Proteome of mouse extensor digitorum longus muscle (rows 1–328 of 1642)

The extensor digitorum longus (EDL) is a fast-twitch hindlimb muscle of the mouse, dominated by glycolytic type II fibres. Whole EDL muscles were profiled by isobaric-tag (TMT) mass spectrometry. This was part of a comparison with the soleus and the flexor digitorum brevis, a foot muscle that keeps producing force when oxygen is scarce while the EDL does not.

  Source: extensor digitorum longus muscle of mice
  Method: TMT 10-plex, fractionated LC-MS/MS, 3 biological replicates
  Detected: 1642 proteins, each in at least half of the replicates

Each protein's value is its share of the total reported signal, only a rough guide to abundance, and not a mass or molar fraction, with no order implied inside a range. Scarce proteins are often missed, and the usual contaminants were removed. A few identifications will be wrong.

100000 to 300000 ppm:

| Symbol | Accession | Protein |
| --- | --- | --- |
| Ttn | A2ASS6 | Titin |

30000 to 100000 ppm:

| Gene name | Protein id | Protein name |
| --- | --- | --- |
| Myh4 | Q5SX39 | Myosin-4 |

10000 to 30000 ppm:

| Symbol | Protein id | Description |
| --- | --- | --- |
| Actn3 | O88990 | Alpha-actinin-3 |
| Aldoa | P05064 | Fructose-bisphosphate aldolase A |
| Atp2a1 | Q8R429 | Sarcoplasmic/endoplasmic reticulum calcium ATPase 1 |
| Ckm | P07310 | Creatine kinase M-type |
| Gapdh | P16858 | Glyceraldehyde-3-phosphate dehydrogenase |
| Mybpc2 | Q5XKE0 | Myosin-binding protein C, fast-type |
| Myh1 | Q5SX40 | Myosin-1 |
| Myl1 | P05977 | Myosin light chain 1/3, skeletal muscle isoform |
| Myl11 | P97457 | Myosin regulatory light chain 11 |
| Pvalb | P32848 | Parvalbumin alpha |
| Pygm | Q9WUB3 | Glycogen phosphorylase, muscle form |
| Tnni2 | P13412 | Troponin I, fast skeletal muscle |

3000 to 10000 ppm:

| Gene name | Accession | Name |
| --- | --- | --- |
| Aco2 | Q99KI0 | Aconitate hydratase, mitochondrial |
| Actn2 | Q9JI91 | Alpha-actinin-2 |
| Ak1 | Q9R0Y5 | Adenylate kinase isoenzyme 1 |
| Anxa6 | P14824 | Annexin A6 |
| Atp5f1a | Q03265 | ATP synthase F(1) complex subunit alpha, mitochondrial |
| Atp5f1b | P56480 | ATP synthase F(1) complex catalytic subunit beta, mitochondrial |
| Casq1 | O09165 | Calsequestrin-1 |
| Eno3 | P21550 | Beta-enolase |
| Flnc | Q8VHX6 | Filamin-C |
| Gpd1 | P13707 | Glycerol-3-phosphate dehydrogenase [NAD(+)], cytoplasmic |
| Gpi | P06745 | Glucose-6-phosphate isomerase |
| Ldha | P06151 | L-lactate dehydrogenase A chain |
| Mdh2 | P08249 | Malate dehydrogenase, mitochondrial |
| Obscn | A2AAJ9 | Obscurin |
| Pfkm | P47857 | ATP-dependent 6-phosphofructokinase, muscle type |
| Pgam2 | O70250 | Phosphoglycerate mutase 2 |
| Pgk1 | P09411 | Phosphoglycerate kinase 1 |
| Pgm1 | Q9D0F9 | Phosphoglucomutase-1 |
| Ryr1 | E9PZQ0 | Ryanodine receptor 1 |
| Srl | Q7TQ48 | Sarcalumenin |
| Tnnc2 | P20801 | Troponin C, skeletal muscle |
| Tpi1 | P17751 | Triosephosphate isomerase |
| Tpm2 | P58774 | Tropomyosin beta chain |
| Trdn | E9Q9K5 | Triadin |

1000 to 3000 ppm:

| Gene | Accession | Description |
| --- | --- | --- |
| Acaa2 | Q8BWT1 | 3-ketoacyl-CoA thiolase, mitochondrial |
| Acadvl | P50544 | Very long-chain specific acyl-CoA dehydrogenase, mitochondrial |
| Acat1 | Q8QZT1 | Acetyl-CoA acetyltransferase, mitochondrial |
| Acsl1 | P41216 | Long-chain-fatty-acid--CoA ligase 1 |
| Acta1 | P68134 | Actin, alpha skeletal muscle |
| Adss1 | P28650 | Adenylosuccinate synthetase isozyme 1 |
| Akr1b1 | P45376 | Aldo-keto reductase family 1 member B1 |
| Ampd1 | Q3V1D3 | AMP deaminase 1 |
| Anxa2 | P07356 | Annexin A2 |
| Atp1a2 | Q6PIE5 | Sodium/potassium-transporting ATPase subunit alpha-2 |
| Atp5f1c | Q91VR2 | ATP synthase F(1) complex subunit gamma, mitochondrial |
| Atp5pb | Q9CQQ7 | ATP synthase peripheral stalk subunit b, mitochondrial |
| Atp5pd | Q9DCX2 | ATP synthase peripheral stalk subunit d, mitochondrial |
| Atp5pf | P97450 | ATP synthase peripheral stalk subunit F6, mitochondrial |
| Atp5po | Q9DB20 | ATP synthase peripheral stalk subunit OSCP, mitochondrial |
| Cacna2d1 | O08532 | Voltage-dependent calcium channel subunit alpha-2/delta-1 |
| Calm2 | P0DP27 | Calmodulin-2 |
| Cfl2 | P45591 | Cofilin-2 |
| Ckmt2 | Q6P8J7 | Creatine kinase S-type, mitochondrial |
| Col12a1 | Q60847 | Collagen alpha-1(XII) chain |
| Cs | Q9CZU6 | Citrate synthase, mitochondrial |
| Des | P31001 | Desmin |
| Dld | O08749 | Dihydrolipoyl dehydrogenase, mitochondrial |
| Dmd | P11531 | Dystrophin |
| Dync1h1 | Q9JHU4 | Cytoplasmic dynein 1 heavy chain 1 |
| Eef1a2 | P62631 | Elongation factor 1-alpha 2 |
| Eef2 | P58252 | Elongation factor 2 |
| Eno1 | P17182 | Alpha-enolase |
| Eprs1 | Q8CGC7 | Bifunctional glutamate/proline--tRNA ligase |
| Etfb | Q9DCW4 | Electron transfer flavoprotein subunit beta |
| Fabp3 | P11404 | Fatty acid-binding protein, heart |
| Fabp4 | P04117 | Fatty acid-binding protein, adipocyte |
| Fbn1 | Q61554 | Fibrillin-1 |
| Fh | P97807 | Fumarate hydratase, mitochondrial |
| Fhl1 | P97447 | Four and a half LIM domains protein 1 |
| Got1 | P05201 | Aspartate aminotransferase, cytoplasmic |
| Got2 | P05202 | Aspartate aminotransferase, mitochondrial |
| Gpd2 | Q64521 | Glycerol-3-phosphate dehydrogenase, mitochondrial |
| Hadha | Q8BMS1 | Trifunctional enzyme subunit alpha, mitochondrial |
| Hadhb | Q99JY0 | Trifunctional enzyme subunit beta, mitochondrial |
| Hba | P01942 | Hemoglobin subunit alpha |
| Hbb-b1 | P02088 | Hemoglobin subunit beta-1 |
| Hspa4 | Q61316 | Heat shock 70 kDa protein 4 |
| Hspa5 | P20029 | Endoplasmic reticulum chaperone BiP |
| Hspa8 | P63017 | Heat shock cognate 71 kDa protein |
| Hspa9 | P38647 | Stress-70 protein, mitochondrial |
| Hspd1 | P63038 | 60 kDa heat shock protein, mitochondrial |
| Hspg2 | Q05793 | Basement membrane-specific heparan sulfate proteoglycan core protein |
| Idh2 | P54071 | Isocitrate dehydrogenase [NADP], mitochondrial |
| Idh3a | Q9D6R2 | Isocitrate dehydrogenase [NAD] subunit alpha, mitochondrial |
| Immt | Q8CAQ8 | MICOS complex subunit Mic60 |
| Jph1 | Q9ET80 | Junctophilin-1 |
| Klhl41 | A2AUC9 | Kelch-like protein 41 |
| Lama2 | Q60675 | Laminin subunit alpha-2 |
| Lamc1 | P02468 | Laminin subunit gamma-1 |
| Lmna | P48678 | Prelamin-A/C |
| Mb | P04247 | Myoglobin |
| Mdh1 | P14152 | Malate dehydrogenase, cytoplasmic |
| Mylk2 | Q8VCR8 | Myosin light chain kinase 2, skeletal/cardiac muscle |
| Myom3 | A2ABU4 | Myomesin-3 |
| Myot | Q9JIF9 | Myotilin |
| Myoz1 | Q9JK37 | Myozenin-1 |
| Naca | P70670 | Nascent polypeptide-associated complex subunit alpha, muscle-specific form |
| Ndufs1 | Q91VD9 | NADH-ubiquinone oxidoreductase 75 kDa subunit, mitochondrial |
| Ndufv1 | Q91YT0 | NADH dehydrogenase [ubiquinone] flavoprotein 1, mitochondrial |
| Nipsnap2 | O55126 | Protein NipSnap homolog 2 |
| Nnt | Q61941 | NAD(P) transhydrogenase, mitochondrial |
| Ogdh | Q60597 | 2-oxoglutarate dehydrogenase complex component E1 |
| P4hb | P09103 | Protein disulfide-isomerase |
| Park7 | Q99LX0 | Parkinson disease protein 7 homolog |
| Pdha1 | P35486 | Pyruvate dehydrogenase E1 component subunit alpha, somatic form, mitochondrial |
| Pdhb | Q9D051 | Pyruvate dehydrogenase E1 component subunit beta, mitochondrial |
| Plin4 | O88492 | Perilipin-4 |
| Sdha | Q8K2B3 | Succinate dehydrogenase [ubiquinone] flavoprotein subunit, mitochondrial |
| Slc25a12 | Q8BH59 | Electrogenic aspartate/glutamate antiporter SLC25A12, mitochondrial |
| Slc25a3 | Q8VEM8 | Solute carrier family 25 member 3 |
| Slc25a4 | P48962 | ADP/ATP translocase 1 |
| Smyd1 | P97443 | Histone-lysine N-methyltransferase Smyd1 |
| Sptan1 | P16546 | Spectrin alpha chain, non-erythrocytic 1 |
| Sucla2 | Q9Z2I9 | Succinate--CoA ligase [ADP-forming] subunit beta, mitochondrial |
| Synm | Q70IV5 | Synemin |
| Tpm1 | P58771 | Tropomyosin alpha-1 chain |
| Uba1 | Q02053 | Ubiquitin-like modifier-activating enzyme 1 |
| Ugp2 | Q91ZJ5 | UTP--glucose-1-phosphate uridylyltransferase |
| Uqcrc1 | Q9CZ13 | Cytochrome b-c1 complex subunit 1, mitochondrial |
| Uqcrc2 | Q9DB77 | Cytochrome b-c1 complex subunit 2, mitochondrial |
| Uqcrfs1 | Q9CR68 | Cytochrome b-c1 complex subunit Rieske, mitochondrial |
| Vcl | Q64727 | Vinculin |
| Vcp | Q01853 | Transitional endoplasmic reticulum ATPase |
| Vdac1 | Q60932 | Non-selective voltage-gated ion channel VDAC1 |
| Vdac2 | Q60930 | Non-selective voltage-gated ion channel VDAC2 |
| Vdac3 | Q60931 | Non-selective voltage-gated ion channel VDAC3 |
| Vim | P20152 | Vimentin |
| Ywhae | P62259 | 14-3-3 protein epsilon |

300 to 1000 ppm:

| Gene | Accession | Protein |
| --- | --- | --- |
| Aamdc | Q8R0P4 | Mth938 domain-containing protein |
| Acadl | P51174 | Long-chain specific acyl-CoA dehydrogenase, mitochondrial |
| Acadm | P45952 | Medium-chain specific acyl-CoA dehydrogenase, mitochondrial |
| Acads | Q07417 | Short-chain specific acyl-CoA dehydrogenase, mitochondrial |
| Actb | P60710 | Actin, cytoplasmic 1 |
| Actn1 | Q7TPR4 | Alpha-actinin-1 |
| Acyp2 | P56375 | Acylphosphatase-2 |
| Adh5 | P28474 | Alcohol dehydrogenase class-3 |
| Adsl | P54822 | Adenylosuccinate lyase |
| Aifm1 | Q9Z0X1 | Apoptosis-inducing factor 1, mitochondrial |
| Aldh2 | P47738 | Aldehyde dehydrogenase, mitochondrial |
| Aldh4a1 | Q8CHT0 | Delta-1-pyrroline-5-carboxylate dehydrogenase, mitochondrial |
| Aldh6a1 | Q9EQ20 | Methylmalonate-semialdehyde/malonate-semialdehyde dehydrogenase [acylating], mitochondrial |
| Anxa11 | P97384 | Annexin A11 |
| Anxa5 | P48036 | Annexin A5 |
| Apoa1 | Q00623 | Apolipoprotein A-I |
| Asph | Q8BSY0 | Aspartyl/asparaginyl beta-hydroxylase |
| Atp5me | Q06185 | ATP synthase F(0) complex subunit e, mitochondrial |
| Atp5mg | Q9CPQ8 | ATP synthase F(0) complex subunit g, mitochondrial |
| Bag3 | Q9JLV1 | BAG family molecular chaperone regulator 3 |
| Banf1 | O54962 | Barrier-to-autointegration factor |
| Bgn | P28653 | Biglycan |
| Bin1 | O08539 | Myc box-dependent-interacting protein 1 |
| Bsg | P18572 | Basigin |
| C3 | P01027 | Complement C3 |
| Cacna1s | Q02789 | Voltage-dependent L-type calcium channel subunit alpha-1S |
| Calr | P14211 | Calreticulin |
| Capza2 | P47754 | F-actin-capping protein subunit alpha-2 |
| Casq2 | O09161 | Calsequestrin-2 |
| Cavin1 | O54724 | Caveolae-associated protein 1 |
| Cct8 | P42932 | T-complex protein 1 subunit theta |
| Chchd3 | Q9CRB9 | MICOS complex subunit Mic19 |
| Cisd1 | Q91WS0 | CDGSH iron-sulfur domain-containing protein 1 |
| Cltc | Q68FD5 | Clathrin heavy chain 1 |
| Cmbl | Q8R1G2 | Carboxymethylenebutenolidase homolog |
| Cmya5 | Q70KF4 | Cardiomyopathy-associated protein 5 |
| Col6a1 | Q04857 | Collagen alpha-1(VI) chain |
| Col6a2 | Q02788 | Collagen alpha-2(VI) chain |
| Coq8a | Q60936 | Atypical kinase COQ8A, mitochondrial |
| Cox4i1 | P19783 | Cytochrome c oxidase subunit 4 isoform 1, mitochondrial |
| Cox5a | P12787 | Cytochrome c oxidase subunit 5A, mitochondrial |
| Cox5b | P19536 | Cytochrome c oxidase subunit 5B, mitochondrial |
| Cox6b1 | P56391 | Cytochrome c oxidase subunit 6B1 |
| Cox6c | Q9CPQ1 | Cytochrome c oxidase subunit 6C |
| Cpt1b | Q924X2 | Carnitine O-palmitoyltransferase 1, muscle isoform |
| Crat | P47934 | Carnitine O-acetyltransferase |
| Cse1l | Q9ERK4 | Exportin-2 |
| Cyc1 | Q9D0M3 | Cytochrome c1, heme protein, mitochondrial |
| Cycs | P62897 | Cytochrome c, somatic |
| Dcn | P28654 | Decorin |
| Ddb1 | Q3U1J4 | DNA damage-binding protein 1 |
| Decr1 | Q9CQ62 | 2,4-dienoyl-CoA reductase [(3E)-enoyl-CoA-producing], mitochondrial |
| Dhrs7c | Q8CHS7 | Dehydrogenase/reductase SDR family member 7C |
| Dlat | Q8BMF4 | Dihydrolipoyllysine-residue acetyltransferase component of pyruvate dehydrogenase complex, mitochondrial |
| Dlst | Q9D2G2 | Dihydrolipoyllysine-residue succinyltransferase component of 2-oxoglutarate dehydrogenase complex, mitochondrial |
| Echs1 | Q8BH95 | Enoyl-CoA hydratase, mitochondrial |
| Eci1 | P42125 | Enoyl-CoA delta isomerase 1, mitochondrial |
| Eef1g | Q9D8N0 | Elongation factor 1-gamma |
| Eif5a | P63242 | Eukaryotic translation initiation factor 5A-1 |
| Etfa | Q99LC5 | Electron transfer flavoprotein subunit alpha, mitochondrial |
| Etfdh | Q921G7 | Electron transfer flavoprotein-ubiquinone oxidoreductase, mitochondrial |
| Fhl3 | Q9R059 | Four and a half LIM domains protein 3 |
| Flna | Q8BTM8 | Filamin-A |
| Fmod | P50608 | Fibromodulin |
| Fn1 | P11276 | Fibronectin |
| Gatd3 | Q9D172 | Glutamine amidotransferase-like class 1 domain-containing protein 3, mitochondrial |
| Glud1 | P26443 | Glutamate dehydrogenase 1, mitochondrial |
| Gstm1 | P10649 | Glutathione S-transferase Mu 1 |
| Gstm2 | P15626 | Glutathione S-transferase Mu 2 |
| Gstp1 | P19157 | Glutathione S-transferase P 1 |
| Gyg1 | Q9R062 | Glycogenin-1 |
| Gys1 | Q9Z1E4 | Glycogen [starch] synthase, muscle |
| H1-2 | P15864 | Histone H1.2 |
| H4c1 | P62806 | Histone H4 |
| Hadh | Q61425 | Hydroxyacyl-coenzyme A dehydrogenase, mitochondrial |
| Hhatl | Q9D1G3 | Protein-cysteine N-palmitoyltransferase HHAT-like protein |
| Hk2 | O08528 | Hexokinase-2 |
| Hmgb1 | P63158 | High mobility group protein B1 |
| Hnrnpa2b1 | O88569 | Heterogeneous nuclear ribonucleoproteins A2/B1 |
| Hpx | Q91X72 | Hemopexin |
| Hsp90ab1 | P11499 | Heat shock protein HSP 90-beta |
| Hsp90b1 | P08113 | Endoplasmin |
| Hspb1 | P14602 | Heat shock protein beta-1 |
| Hspe1 | Q64433 | 10 kDa heat shock protein, mitochondrial |
| Idh1 | O88844 | Isocitrate dehydrogenase [NADP] cytoplasmic |
| Idh3g | P70404 | Isocitrate dehydrogenase [NAD] subunit gamma 1, mitochondrial |
| Ivd | Q9JHI5 | Isovaleryl-CoA dehydrogenase, mitochondrial |
| Jph2 | Q9ET78 | Junctophilin-2 |
| Kng1 | O08677 | Kininogen-1 |
| Lamb1 | P02469 | Laminin subunit beta-1 |
| Lamb2 | Q61292 | Laminin subunit beta-2 |
| Ldb3 | Q9JKS4 | LIM domain-binding protein 3 |
| Lgals1 | P16045 | Galectin-1 |
| Lmcd1 | Q8VEE1 | LIM and cysteine-rich domains protein 1 |
| Lmnb1 | P14733 | Lamin-B1 |
| Lrpprc | Q6PB66 | Leucine-rich PPR motif-containing protein, mitochondrial |
| Lum | P51885 | Lumican |
| Macrod1 | Q922B1 | ADP-ribose glycohydrolase MACROD1 |
| Map4 | P27546 | Microtubule-associated protein 4 |
| Mtco2 | P00405 | Cytochrome c oxidase subunit 2 |
| Mug1 | P28665 | Murinoglobulin-1 |
| Mybph | P70402 | Myosin-binding protein H |
| Myh11 | O08638 | Myosin-11 |
| Myh3 | P13541 | Myosin-3 |
| Myh8 | P13542 | Myosin-8 |
| Myh9 | Q8VDD5 | Myosin-9 |
| Nampt | Q99KQ4 | Nicotinamide phosphoribosyltransferase |
| Ncl | P09405 | Nucleolin |
| Ndrg2 | Q9QYG0 | Protein NDRG2 |
| Ndufa10 | Q99LC3 | NADH dehydrogenase [ubiquinone] 1 alpha subcomplex subunit 10, mitochondrial |
| Ndufa2 | Q9CQ75 | NADH dehydrogenase [ubiquinone] 1 alpha subcomplex subunit 2 |
| Ndufa4 | Q62425 | Cytochrome c oxidase subunit NDUFA4 |
| Ndufa6 | Q9CQZ5 | NADH dehydrogenase [ubiquinone] 1 alpha subcomplex subunit 6 |
| Ndufa7 | Q9Z1P6 | NADH dehydrogenase [ubiquinone] 1 alpha subcomplex subunit 7 |
| Ndufa8 | Q9DCJ5 | NADH dehydrogenase [ubiquinone] 1 alpha subcomplex subunit 8 |
| Ndufa9 | Q9DC69 | NADH dehydrogenase [ubiquinone] 1 alpha subcomplex subunit 9, mitochondrial |
| Ndufb10 | Q9DCS9 | NADH dehydrogenase [ubiquinone] 1 beta subcomplex subunit 10 |
| Ndufb11 | O09111 | NADH dehydrogenase [ubiquinone] 1 beta subcomplex subunit 11, mitochondrial |
| Ndufb5 | Q9CQH3 | NADH dehydrogenase [ubiquinone] 1 beta subcomplex subunit 5, mitochondrial |
| Ndufb8 | Q9D6J5 | NADH dehydrogenase [ubiquinone] 1 beta subcomplex subunit 8, mitochondrial |
| Ndufs2 | Q91WD5 | NADH dehydrogenase [ubiquinone] iron-sulfur protein 2, mitochondrial |
| Ndufs3 | Q9DCT2 | NADH dehydrogenase [ubiquinone] iron-sulfur protein 3, mitochondrial |
| Ndufs4 | Q9CXZ1 | NADH dehydrogenase [ubiquinone] iron-sulfur protein 4, mitochondrial |
| Ndufs8 | Q8K3J1 | NADH dehydrogenase [ubiquinone] iron-sulfur protein 8, mitochondrial |
| Ndufv2 | Q9D6J6 | NADH dehydrogenase [ubiquinone] flavoprotein 2, mitochondrial |
| Nefm | P08553 | Neurofilament medium polypeptide |
| Nme2 | Q01768 | Nucleoside diphosphate kinase B |
| Npepps | Q11011 | Puromycin-sensitive aminopeptidase |
| Nrap | Q80XB4 | Nebulin-related-anchoring protein |
| Ola1 | Q9CZ30 | Obg-like ATPase 1 |
| Oxct1 | Q9D0K2 | Succinyl-CoA:3-ketoacid coenzyme A transferase 1, mitochondrial |
| Pacsin3 | Q99JB8 | Protein kinase C and casein kinase II substrate protein 3 |
| Padi2 | Q08642 | Protein-arginine deiminase type-2 |
| Pbxip1 | Q3TVI8 | Pre-B-cell leukemia transcription factor-interacting protein 1 |
| Pdia3 | P27773 | Protein disulfide-isomerase A3 |
| Pdlim3 | O70209 | PDZ and LIM domain protein 3 |
| Pebp1 | P70296 | Phosphatidylethanolamine-binding protein 1 |
| Phb1 | P67778 | Prohibitin 1 |
| Phb2 | O35129 | Prohibitin-2 |
| Phka1 | P18826 | Phosphorylase b kinase regulatory subunit alpha, skeletal muscle isoform |
| Phkb | Q7TSH2 | Phosphorylase b kinase regulatory subunit beta |
| Pkm | P52480 | Pyruvate kinase PKM |
| Ppia | P17742 | Peptidyl-prolyl cis-trans isomerase A |
| Ppp1r12b | Q8BG95 | Protein phosphatase 1 regulatory subunit 12B |
| Ppp1r3a | Q99MR9 | Protein phosphatase 1 regulatory subunit 3A |
| Ppp2r1a | Q76MZ3 | Serine/threonine-protein phosphatase 2A 65 kDa regulatory subunit A alpha isoform |
| Prdx1 | P35700 | Peroxiredoxin-1 |
| Prdx2 | Q61171 | Peroxiredoxin-2 |
| Prdx3 | P20108 | Thioredoxin-dependent peroxide reductase, mitochondrial |
| Prdx5 | P99029 | Peroxiredoxin-5, mitochondrial |
| Prdx6 | O08709 | Peroxiredoxin-6 |
| Prelp | Q9JK53 | Prolargin |
| Prkar2a | P12367 | cAMP-dependent protein kinase type II-alpha regulatory subunit |
| Prx | O55103 | Periaxin |
| Pzp | Q61838 | Pregnancy zone protein |
| Rdx | P26043 | Radixin |
| Rnh1 | Q91VI7 | Ribonuclease inhibitor |
| Rpl4 | Q9D8E6 | Large ribosomal subunit protein uL4 |
| Rpl5 | P47962 | Large ribosomal subunit protein uL18 |
| Rps3 | P62908 | Small ribosomal subunit protein uS3 |
| Rps3a | P97351 | Small ribosomal subunit protein eS1 |
| Sdhb | Q9CQA3 | Succinate dehydrogenase [ubiquinone] iron-sulfur subunit, mitochondrial |
| Serbp1 | Q9CY58 | SERPINE1 mRNA-binding protein 1 |
| Serpina3k | P07759 | Serine protease inhibitor A3K |
| Serpinb6 | Q60854 | Serpin B6 |
| Sh3bgr | Q9WUZ7 | SH3 domain-binding glutamic acid-rich protein |
| Slc25a11 | Q9CR62 | Mitochondrial 2-oxoglutarate/malate carrier protein |
| Snta1 | Q61234 | Alpha-1-syntrophin |
| Sod1 | P08228 | Superoxide dismutase [Cu-Zn] |
| Sod2 | P09671 | Superoxide dismutase [Mn], mitochondrial |
| Speg | Q62407 | Striated muscle-specific serine/threonine-protein kinase |
| Sptb | P15508 | Spectrin beta chain, erythrocytic |
| Sptbn1 | Q62261 | Spectrin beta chain, non-erythrocytic 1 |
| Stac3 | Q8BZ71 | SH3 and cysteine-rich domain-containing protein 3 |
| Stip1 | Q60864 | Stress-induced-phosphoprotein 1 |
| Suclg1 | Q9WUM5 | Succinate--CoA ligase [ADP/GDP-forming] subunit alpha, mitochondrial |
| Synpo2 | Q91YE8 | Synaptopodin-2 |
| Synpo2l | Q8BWB1 | Synaptopodin 2-like protein |
| Sypl2 | O89104 | Synaptophysin-like protein 2 |
| Thbs4 | Q9Z1T2 | Thrombospondin-4 |
| Tln1 | P26039 | Talin-1 |
| Tmem109 | Q3UBX0 | Voltage-gated monoatomic cation channel TMEM109 |
| Tmod4 | Q9JLH8 | Tropomodulin-4 |
| Tnnt3 | Q9QZ47 | Troponin T, fast skeletal muscle |
| Tppp3 | Q9CRB6 | Tubulin polymerization-promoting protein family member 3 |
| Tpt1 | P63028 | Translationally-controlled tumor protein |
| Trim72 | Q1XH17 | Tripartite motif-containing protein 72 |
| Tuba4a | P68368 | Tubulin alpha-4A chain |
| Tufm | Q8BFR5 | Elongation factor Tu, mitochondrial |
| Txn | P10639 | Thioredoxin |
| Unc45b | Q8CGY6 | Protein unc-45 homolog B |
| Uqcrb | Q9D855 | Cytochrome b-c1 complex subunit 7 |
| Vapa | Q9WV55 | Vesicle-associated membrane protein-associated protein A |
| Wdr1 | O88342 | WD repeat-containing protein 1 |
| Ywhag | P61982 | 14-3-3 protein gamma |
| Ywhaz | P63101 | 14-3-3 protein zeta/delta |

Fast-fibre proteins rank high, including the type IIb myosin heavy chain Myh4, parvalbumin, alpha-actinin-3, fast troponins and the SERCA1 calcium pump. Glycolytic enzymes such as aldolase, GAPDH, beta-enolase and lactate dehydrogenase A sit near the top, in keeping with the glycolytic metabolism of this muscle. Giant sarcomeric proteins such as titin rank first partly because of their size.